**SNX2, Sorting nexin-2 in Sus scrofa [A0A286ZUZ1]**

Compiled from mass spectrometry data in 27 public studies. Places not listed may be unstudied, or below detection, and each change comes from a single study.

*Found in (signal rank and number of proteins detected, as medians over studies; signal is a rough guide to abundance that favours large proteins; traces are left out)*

• endometrium | no. 250 of 5100 (1 study)
• kidney | no. 280 of 3300 (1 study)
• airway leukocytes | no. 370 of 2400 (1 study)
• IPEC-J2 cells | no. 390 of 2000 (1 study)
• lung lower lobe | no. 510 of 3200 (1 study)
• lung upper lobe | no. 550 of 2900 (1 study)
• IPEC-J2 cells (Sus scrofa with Salmonella enterica) | no. 490 of 2100 (1 study)
• lung | no. 730 of 4200 (2 studies, 480 to 970)
• pituitary gland | no. 1000 of 6400 (1 study)
• pancreas | no. 1000 of 6500 (2 studies)
• peripheral blood mononuclear cells | no. 720 of 2800 (1 study)
• liver | no. 880 of 3700 (2 studies, 790 to 970)
• granulosa cells | no. 930 of 3700 (2 studies, 620 to 1200)
• left ventricle | no. 1100 of 5000 (1 study)
• left atrium | no. 1100 of 5200 (1 study)
• stomach pylorus | no. 890 of 3000 (1 study)
• lung | no. 1100 of 4600 (1 study)
• right atrium | no. 1200 of 5200 (1 study)
• pancreatic ductal organoids | no. 1500 of 8300 (1 study)
• duodenum | no. 990 of 3500 (1 study)
• anterior pituitary cells | no. 1400 of 6400 (1 study)
• stomach fundus | no. 830 of 2400 (1 study)
• right ventricle | no. 1300 of 5000 (1 study)
• jejunum | no. 1100 of 3500 (1 study)
• jejunum | no. 680 of 1300 (1 study)
• jejunum (Sus scrofa domesticus with Porcine epidemic diarrhea virus) | no. 680 of 1300 (1 study)
• artery | no. 890 of 2100 (1 study)
• heart left ventricle | no. 1200 of 3500 (1 study)
• fermented sausage (Sus scrofa with Lactococcus lactis) | no. 880 of 1900 (1 study)
• cerebral cortex | no. 1400 of 4600 (1 study)
• skeletal muscle | no. 1200 of 3000 (1 study)
• caudate nucleus | no. 1700 of 5100 (1 study)
• ileum | no. 1600 of 3300 (1 study)
• distal colon | no. 1600 of 3200 (1 study)
• longissimus dorsi muscle | no. 2100 of 5100 (1 study)
• breast | no. 1400 of 2200 (1 study)

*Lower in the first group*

• exudate from pork longissimus lumborum muscle, peptides below 10 kDa; storage at -2 C for 25 days vs fresh: quantified only in fresh (n=3)
• exudate from pork longissimus lumborum muscle, peptides below 10 kDa; storage at 4 C for 15 days vs fresh: quantified only in fresh (n=3)